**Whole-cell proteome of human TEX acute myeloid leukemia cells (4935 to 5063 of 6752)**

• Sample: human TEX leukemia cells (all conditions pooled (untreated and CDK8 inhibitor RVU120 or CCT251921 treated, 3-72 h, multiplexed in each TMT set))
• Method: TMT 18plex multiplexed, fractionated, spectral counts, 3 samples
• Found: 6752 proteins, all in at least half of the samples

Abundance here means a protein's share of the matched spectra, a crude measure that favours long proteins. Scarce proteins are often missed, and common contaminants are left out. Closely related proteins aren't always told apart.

{"Rank": 4935, "Gene": "PIAS1", "Name": "E3 SUMO-protein ligase PIAS1", "Share (ppm)": 33}
{"Rank": 4936, "Gene": "METTL17", "Name": "Ribosome assembly protein METTL17, mitochondrial", "Share (ppm)": 33}
{"Rank": 4937, "Gene": "RAD51C", "Name": "DNA repair protein RAD51 homolog 3", "Share (ppm)": 33}
{"Rank": 4938, "Gene": "MBTD1", "Name": "MBT domain-containing protein 1", "Share (ppm)": 33}
{"Rank": 4939, "Gene": "AK6", "Name": "Adenylate kinase isoenzyme 6", "Share (ppm)": 33}
{"Rank": 4940, "Gene": "HYAL3", "Name": "Hyaluronidase-3", "Share (ppm)": 33}
{"Rank": 4941, "Gene": "IER3IP1", "Name": "Immediate early response 3-interacting protein 1", "Share (ppm)": 33}
{"Rank": 4942, "Gene": "MED31", "Name": "Mediator of RNA polymerase II transcription subunit 31", "Share (ppm)": 33}
{"Rank": 4943, "Gene": "MAPK8", "Name": "Mitogen-activated protein kinase 8", "Share (ppm)": 33}
{"Rank": 4944, "Gene": "NPRL2", "Name": "GATOR1 complex protein NPRL2", "Share (ppm)": 33}
{"Rank": 4945, "Gene": "ZHX2", "Name": "Zinc fingers and homeoboxes protein 2", "Share (ppm)": 33}
{"Rank": 4946, "Gene": "VNN1", "Name": "Pantetheinase", "Share (ppm)": 33}
{"Rank": 4947, "Gene": "TOR1AIP2", "Name": "Torsin-1A-interacting protein 2", "Share (ppm)": 33}
{"Rank": 4948, "Gene": "GUK1", "Name": "Guanylate kinase", "Share (ppm)": 33}
{"Rank": 4949, "Gene": "POT1", "Name": "Protection of telomeres protein 1", "Share (ppm)": 33}
{"Rank": 4950, "Gene": "KIF3B/KIF17", "Name": "Kinesin-like protein KIF3B", "Share (ppm)": 33}
{"Rank": 4951, "Gene": "LIG4", "Name": "DNA ligase 4", "Share (ppm)": 33}
{"Rank": 4952, "Gene": "TMEM68", "Name": "DGAT1/2-independent enzyme synthesizing storage lipids", "Share (ppm)": 33}
{"Rank": 4953, "Gene": "SLBP", "Name": "Histone RNA hairpin-binding protein", "Share (ppm)": 33}
{"Rank": 4954, "Gene": "MMP24OS", "Name": "Protein MMP24OS", "Share (ppm)": 33}
{"Rank": 4955, "Gene": "ZNF224/ZNF112/ZNF223", "Name": "Zinc finger protein 224", "Share (ppm)": 33}
{"Rank": 4956, "Gene": "ATP9B/ATP9A", "Name": "Probable phospholipid-transporting ATPase IIB", "Share (ppm)": 33}
{"Rank": 4957, "Gene": "IGLL1", "Name": "Immunoglobulin lambda-like polypeptide 1", "Share (ppm)": 33}
{"Rank": 4958, "Gene": "RSBN1", "Name": "Lysine-specific demethylase 9", "Share (ppm)": 33}
{"Rank": 4959, "Gene": "TAF10", "Name": "Transcription initiation factor TFIID subunit 10", "Share (ppm)": 33}
{"Rank": 4960, "Gene": "ICAM2", "Name": "Intercellular adhesion molecule 2", "Share (ppm)": 33}
{"Rank": 4961, "Gene": "TRIM14", "Name": "Tripartite motif-containing protein 14", "Share (ppm)": 33}
{"Rank": 4962, "Gene": "PIGO", "Name": "GPI ethanolamine phosphate transferase 3, catalytic subunit", "Share (ppm)": 33}
{"Rank": 4963, "Gene": "RECQL4", "Name": "ATP-dependent DNA helicase Q4", "Share (ppm)": 33}
{"Rank": 4964, "Gene": "HSP90AB4P", "Name": "Putative heat shock protein HSP 90-beta 4", "Share (ppm)": 33}
{"Rank": 4965, "Gene": "PPP3CB", "Name": "Serine/threonine-protein phosphatase 2B catalytic subunit beta isoform", "Share (ppm)": 33}
{"Rank": 4966, "Gene": "ARHGEF10", "Name": "Rho guanine nucleotide exchange factor 10", "Share (ppm)": 33}
{"Rank": 4967, "Gene": "DOK2", "Name": "Docking protein 2", "Share (ppm)": 33}
{"Rank": 4968, "Gene": "ZNF608", "Name": "Zinc finger protein 608", "Share (ppm)": 33}
{"Rank": 4969, "Gene": "POLR2M", "Name": "DNA-directed RNA polymerase II subunit GRINL1A", "Share (ppm)": 33}
{"Rank": 4970, "Gene": "TMEM70", "Name": "Transmembrane protein 70, mitochondrial", "Share (ppm)": 33}
{"Rank": 4971, "Gene": "FIS1", "Name": "Mitochondrial fission 1 protein", "Share (ppm)": 33}
{"Rank": 4972, "Gene": "FCF1", "Name": "rRNA-processing protein FCF1 homolog", "Share (ppm)": 33}
{"Rank": 4973, "Gene": "PDSS1", "Name": "All trans-polyprenyl-diphosphate synthase PDSS1", "Share (ppm)": 33}
{"Rank": 4974, "Gene": "ZFPL1", "Name": "Zinc finger protein-like 1", "Share (ppm)": 33}
{"Rank": 4975, "Gene": "TYSND1", "Name": "Peroxisomal leader peptide-processing protease", "Share (ppm)": 33}
{"Rank": 4976, "Gene": "KANK2", "Name": "KN motif and ankyrin repeat domain-containing protein 2", "Share (ppm)": 33}
{"Rank": 4977, "Gene": "DNAJB14", "Name": "DnaJ homolog subfamily B member 14", "Share (ppm)": 33}
{"Rank": 4978, "Gene": "ZKSCAN1", "Name": "Zinc finger protein with KRAB and SCAN domains 1", "Share (ppm)": 33}
{"Rank": 4979, "Gene": "ARL14EP", "Name": "ARL14 effector protein", "Share (ppm)": 33}
{"Rank": 4980, "Gene": "MTFMT", "Name": "Methionyl-tRNA formyltransferase, mitochondrial", "Share (ppm)": 33}
{"Rank": 4981, "Gene": "KBTBD8", "Name": "Kelch repeat and BTB domain-containing protein 8", "Share (ppm)": 33}
{"Rank": 4982, "Gene": "SLC25A20", "Name": "Mitochondrial carnitine/acylcarnitine carrier protein", "Share (ppm)": 33}
{"Rank": 4983, "Gene": "CEMIP2", "Name": "Cell surface hyaluronidase CEMIP2", "Share (ppm)": 33}
{"Rank": 4984, "Gene": "UBE2E1/UBE2E3/UBE2E2", "Name": "Ubiquitin-conjugating enzyme E2 E1", "Share (ppm)": 33}
{"Rank": 4985, "Gene": "CHCHD6", "Name": "MICOS complex subunit MIC25", "Share (ppm)": 33}
{"Rank": 4986, "Gene": "TRAFD1", "Name": "TRAF-type zinc finger domain-containing protein 1", "Share (ppm)": 33}
{"Rank": 4987, "Gene": "RBM7", "Name": "RNA-binding protein 7", "Share (ppm)": 33}
{"Rank": 4988, "Gene": "MAP2K7", "Name": "Dual specificity mitogen-activated protein kinase kinase 7", "Share (ppm)": 33}
{"Rank": 4989, "Gene": "TAF7", "Name": "Transcription initiation factor TFIID subunit 7", "Share (ppm)": 33}
{"Rank": 4990, "Gene": "JMJD6", "Name": "Bifunctional arginine demethylase and lysyl-hydroxylase JMJD6", "Share (ppm)": 33}
{"Rank": 4991, "Gene": "COX7B", "Name": "Cytochrome c oxidase subunit 7B, mitochondrial", "Share (ppm)": 33}
{"Rank": 4992, "Gene": "LTBR", "Name": "Tumor necrosis factor receptor superfamily member 3", "Share (ppm)": 33}
{"Rank": 4993, "Gene": "IL18", "Name": "Interleukin-18", "Share (ppm)": 33}
{"Rank": 4994, "Gene": "POLE4", "Name": "DNA polymerase epsilon subunit 4", "Share (ppm)": 33}
{"Rank": 4995, "Gene": "DMXL1", "Name": "DmX-like protein 1", "Share (ppm)": 33}
{"Rank": 4996, "Gene": "TIMP3", "Name": "Metalloproteinase inhibitor 3", "Share (ppm)": 33}
{"Rank": 4997, "Gene": "GNAI1", "Name": "Guanine nucleotide-binding protein G(i) subunit alpha-1", "Share (ppm)": 33}
{"Rank": 4998, "Gene": "PIGG", "Name": "GPI ethanolamine phosphate transferase 2, catalytic subunit", "Share (ppm)": 33}
{"Rank": 4999, "Gene": "GNAI3", "Name": "Guanine nucleotide-binding protein G(i) subunit alpha-3", "Share (ppm)": 33}
{"Rank": 5000, "Gene": "QSOX2", "Name": "Sulfhydryl oxidase 2", "Share (ppm)": 33}
{"Rank": 5001, "Gene": "BCL7C", "Name": "B-cell CLL/lymphoma 7 protein family member C", "Share (ppm)": 33}
{"Rank": 5002, "Gene": "FBXO30", "Name": "F-box only protein 30", "Share (ppm)": 33}
{"Rank": 5003, "Gene": "ZFAT", "Name": "Zinc finger protein ZFAT", "Share (ppm)": 33}
{"Rank": 5004, "Gene": "SPCS3", "Name": "Signal peptidase complex subunit 3", "Share (ppm)": 33}
{"Rank": 5005, "Gene": "LMF2", "Name": "Lipase maturation factor 2", "Share (ppm)": 33}
{"Rank": 5006, "Gene": "SNX15", "Name": "Sorting nexin-15", "Share (ppm)": 33}
{"Rank": 5007, "Gene": "TBP/TBPL2", "Name": "TATA-box-binding protein", "Share (ppm)": 33}
{"Rank": 5008, "Gene": "MTHFR", "Name": "Methylenetetrahydrofolate reductase (NADPH)", "Share (ppm)": 33}
{"Rank": 5009, "Gene": "MTCH1", "Name": "Mitochondrial carrier homolog 1", "Share (ppm)": 33}
{"Rank": 5010, "Gene": "STX17", "Name": "Syntaxin-17", "Share (ppm)": 33}
{"Rank": 5011, "Gene": "NDUFAB1", "Name": "Acyl carrier protein, mitochondrial", "Share (ppm)": 33}
{"Rank": 5012, "Gene": "SGF29", "Name": "SAGA-associated factor 29", "Share (ppm)": 33}
{"Rank": 5013, "Gene": "APIP", "Name": "Methylthioribulose-1-phosphate dehydratase", "Share (ppm)": 33}
{"Rank": 5014, "Gene": "NUFIP1", "Name": "FMR1-interacting protein NUFIP1", "Share (ppm)": 33}
{"Rank": 5015, "Gene": "ZBTB48", "Name": "Zinc finger and BTB domain-containing protein 48", "Share (ppm)": 33}
{"Rank": 5016, "Gene": "RNASEH2C", "Name": "Ribonuclease H2 subunit C", "Share (ppm)": 33}
{"Rank": 5017, "Gene": "E2F5/E2F4", "Name": "Transcription factor E2F5", "Share (ppm)": 33}
{"Rank": 5018, "Gene": "SPTY2D1", "Name": "Protein SPT2 homolog", "Share (ppm)": 33}
{"Rank": 5019, "Gene": "TMEM245", "Name": "Transmembrane protein 245", "Share (ppm)": 33}
{"Rank": 5020, "Gene": "NARF", "Name": "Nuclear prelamin A recognition factor", "Share (ppm)": 33}
{"Rank": 5021, "Gene": "PTGR2", "Name": "Prostaglandin reductase 2", "Share (ppm)": 33}
{"Rank": 5022, "Gene": "HAUS8", "Name": "HAUS augmin-like complex subunit 8", "Share (ppm)": 33}
{"Rank": 5023, "Gene": "NEK6", "Name": "Serine/threonine-protein kinase Nek6", "Share (ppm)": 33}
{"Rank": 5024, "Gene": "KIF3A", "Name": "Kinesin-like protein KIF3A", "Share (ppm)": 33}
{"Rank": 5025, "Gene": "TLE1/TLE4", "Name": "Transducin-like enhancer protein 1", "Share (ppm)": 33}
{"Rank": 5026, "Gene": "WASHC2A", "Name": "WASH complex subunit 2A", "Share (ppm)": 33}
{"Rank": 5027, "Gene": "STARD3NL", "Name": "STARD3 N-terminal-like protein", "Share (ppm)": 33}
{"Rank": 5028, "Gene": "RRM2B", "Name": "Ribonucleoside-diphosphate reductase subunit M2 B", "Share (ppm)": 33}
{"Rank": 5029, "Gene": "TCTN3", "Name": "Tectonic-3", "Share (ppm)": 33}
{"Rank": 5030, "Gene": "GPR108", "Name": "Protein GPR108", "Share (ppm)": 33}
{"Rank": 5031, "Gene": "CHCHD1", "Name": "Small ribosomal subunit protein mS37", "Share (ppm)": 33}
{"Rank": 5032, "Gene": "BCL10", "Name": "B-cell lymphoma/leukemia 10", "Share (ppm)": 33}
{"Rank": 5033, "Gene": "SUMF1", "Name": "Formylglycine-generating enzyme", "Share (ppm)": 33}
{"Rank": 5034, "Gene": "COMMD5", "Name": "COMM domain-containing protein 5", "Share (ppm)": 33}
{"Rank": 5035, "Gene": "BTD", "Name": "Biotinidase", "Share (ppm)": 33}
{"Rank": 5036, "Gene": "WRAP53", "Name": "Telomerase Cajal body protein 1", "Share (ppm)": 33}
{"Rank": 5037, "Gene": "CENPQ", "Name": "Centromere protein Q", "Share (ppm)": 33}
{"Rank": 5038, "Gene": "RAB9A/RAB9B", "Name": "Ras-related protein Rab-9A", "Share (ppm)": 33}
{"Rank": 5039, "Gene": "IGFBP2", "Name": "Insulin-like growth factor-binding protein 2", "Share (ppm)": 33}
{"Rank": 5040, "Gene": "STARD7", "Name": "StAR-related lipid transfer protein 7, mitochondrial", "Share (ppm)": 33}
{"Rank": 5041, "Gene": "ACYP2", "Name": "Acylphosphatase-2", "Share (ppm)": 33}
{"Rank": 5042, "Gene": "TRAPPC2/TRAPPC2B", "Name": "Trafficking protein particle complex subunit 2", "Share (ppm)": 33}
{"Rank": 5043, "Gene": "MRPL41", "Name": "Large ribosomal subunit protein mL41", "Share (ppm)": 33}
{"Rank": 5044, "Gene": "PMF1", "Name": "Polyamine-modulated factor 1", "Share (ppm)": 33}
{"Rank": 5045, "Gene": "LLPH", "Name": "Protein LLP homolog", "Share (ppm)": 33}
{"Rank": 5046, "Gene": "FGFR1OP2", "Name": "FGFR1 oncogene partner 2", "Share (ppm)": 33}
{"Rank": 5047, "Gene": "GPAA1", "Name": "GPI-anchor transamidase component GPAA1", "Share (ppm)": 33}
{"Rank": 5048, "Gene": "AFG1L", "Name": "AFG1-like ATPase", "Share (ppm)": 33}
{"Rank": 5049, "Gene": "WBP4", "Name": "WW domain-binding protein 4", "Share (ppm)": 33}
{"Rank": 5050, "Gene": "TRADD", "Name": "Tumor necrosis factor receptor type 1-associated DEATH domain protein", "Share (ppm)": 33}
{"Rank": 5051, "Gene": "LSM12", "Name": "Protein LSM12", "Share (ppm)": 33}
{"Rank": 5052, "Gene": "HLCS", "Name": "Biotin--protein ligase", "Share (ppm)": 33}
{"Rank": 5053, "Gene": "MORF4L2", "Name": "Mortality factor 4-like protein 2", "Share (ppm)": 33}
{"Rank": 5054, "Gene": "GPAT3", "Name": "Glycerol-3-phosphate acyltransferase 3", "Share (ppm)": 33}
{"Rank": 5055, "Gene": "P2RX4", "Name": "P2X purinoceptor 4", "Share (ppm)": 33}
{"Rank": 5056, "Gene": "POLE3", "Name": "DNA polymerase epsilon subunit 3", "Share (ppm)": 33}
{"Rank": 5057, "Gene": "PRMT9", "Name": "Protein arginine N-methyltransferase 9", "Share (ppm)": 33}
{"Rank": 5058, "Gene": "CHST14", "Name": "Carbohydrate sulfotransferase 14", "Share (ppm)": 33}
{"Rank": 5059, "Gene": "USP20", "Name": "Ubiquitin carboxyl-terminal hydrolase 20", "Share (ppm)": 33}
{"Rank": 5060, "Gene": "ANKRD54", "Name": "Ankyrin repeat domain-containing protein 54", "Share (ppm)": 33}
{"Rank": 5061, "Gene": "FAM241A", "Name": "Uncharacterized protein FAM241A", "Share (ppm)": 33}
{"Rank": 5062, "Gene": "AUH", "Name": "Methylglutaconyl-CoA hydratase, mitochondrial", "Share (ppm)": 33}
{"Rank": 5063, "Gene": "HAX1", "Name": "HCLS1-associated protein X-1", "Share (ppm)": 33}